Title: PRKCB (protein kinase C beta type isoform X1), Sus scrofa

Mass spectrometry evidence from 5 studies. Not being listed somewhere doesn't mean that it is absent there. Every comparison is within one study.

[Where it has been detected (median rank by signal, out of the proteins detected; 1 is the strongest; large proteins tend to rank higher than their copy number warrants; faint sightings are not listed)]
- lung [no. 590 of 920 (1 study)]
- peripheral blood mononuclear cells [no. 1500 of 2800 (1 study)]
- airway leukocytes [no. 1400 of 2400 (1 study)]
- lung [no. 2400 of 6100 (1 study)]
- lung lower lobe [no. 1800 of 3200 (1 study)]
- lung upper lobe [no. 1800 of 2900 (1 study)]